**PC O-14:1_16:0**

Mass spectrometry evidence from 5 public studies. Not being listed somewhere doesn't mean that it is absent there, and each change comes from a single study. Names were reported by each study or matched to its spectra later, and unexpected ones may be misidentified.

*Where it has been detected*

  superior frontal grey matter (Homo sapiens); 1 study
  superior frontal white matter (Homo sapiens); 1 study
  superior parietal grey matter (Homo sapiens); 1 study
  superior parietal white matter (Homo sapiens); 1 study
  A375 cells (Homo sapiens); 1 study
  HCT116 spheroids (Homo sapiens); 1 study
  HT-29 spheroids (Homo sapiens); 1 study
  mPDAC1 cells (Mus musculus); 1 study
  pancreatic cancer cells (Mus musculus); 1 study
  optic tectum (Xenopus laevis); 1 study

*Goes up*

  lipid-depleted vs lipid-replete serum, in RPMI [KrasG12D; Trp53-null mouse pancreatic ductal adenocarcinoma cells (mPDAC1) cultured in RPMI-1640]: 2.7x (n=3)